Title: Replicatively aged versus young Saccharomyces cerevisiae cells on 2% glucose

Yeast replicative aging is measured by the number of divisions a mother cell completes. Old mother cells were enriched from cultures grown in synthetic medium with 2% glucose by surface biotin labelling and four rounds of sorting. Young cells came from the unbound fraction of the first sort, and both populations were kept in logarithmic growth.

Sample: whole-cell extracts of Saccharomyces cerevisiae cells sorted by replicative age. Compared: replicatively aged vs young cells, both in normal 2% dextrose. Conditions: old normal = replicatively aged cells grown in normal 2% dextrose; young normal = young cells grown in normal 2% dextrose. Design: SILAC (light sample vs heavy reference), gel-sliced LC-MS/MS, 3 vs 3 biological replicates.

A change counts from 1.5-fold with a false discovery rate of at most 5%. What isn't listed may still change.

Of 2755 proteins compared, 29 were higher and 14 lower in “old normal” than in “young normal”.

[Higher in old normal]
gene	accession	fold	replicates_agreeing
SNZ1	Q03148	61x	3/3
TSA2	Q04120	29x	3/3
AMS1	P22855	26x	3/3
YNL115C	P53925	19x	3/3
NQM1	P53228	18x	3/3
MET3	P08536	17x	3/3
BAT2	P47176	17x	3/3
ARG3	P05150	14x	3/3
PEP4	P07267	8.8x	3/3
PRB1	P09232	8.3x	3/3
GDH2	P33327	8.3x	3/3
CPA2	P03965	7.8x	3/3
MXR1	P40029	7.6x	3/3
MET14	Q02196	7.6x	3/3
CRH1	P53301	7.2x	3/3
ARG1	P22768	6.5x	3/3
ARG7	Q04728	6.1x	3/3
YHI9	P38765	5.6x	3/3
CAR2	P07991	5.5x	3/3
TMT1	P32643	5.5x	3/3
FET5	P43561	5.5x	3/3
BGL2	P15703	5x	3/3
TOH1	P46992	4.7x	3/3
LYS9	P38999	4.1x	3/3
ARG4	P04076	3.7x	3/3
GDH1	P07262	3.7x	3/3
CAR1	P00812	3.7x	3/3
TSA1	P34760	3.1x	3/3
PRC1	P00729	3x	3/3

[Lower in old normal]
gene	protein_id	fold	replicates_agreeing
ZRT2	Q12436	130x	2/2
BEM2	P39960	8.6x	3/3
MCM3	P24279	8.1x	3/3
SCH9	P11792	6.9x	3/3
RPL34B	P40525	5.4x	3/3
EIS1	Q05050	5.1x	3/3
PET9	P18239	3.7x	3/3
RPS14A	P06367	3.7x	3/3
RLI1	Q03195	3.6x	3/3
RPL3	P14126	3.4x	3/3
GLN4	P13188	3.4x	3/3
RPL17A	P05740	3.2x	3/3
GRS1	P38088	2.9x	3/3
RPL28	P02406	2.9x	3/3

Proteins higher in old cells include vacuolar proteases (PEP4, PRB1, PRC1), several arginine biosynthesis enzymes (ARG1, ARG3, ARG4, ARG7, CPA2), sulfate assimilation enzymes MET3 and MET14, and the peroxiredoxins TSA1 and TSA2. Ribosomal proteins and the growth-promoting kinase SCH9 are among those lower. Old and young cells went through different numbers of sorting rounds, so handling is not fully matched.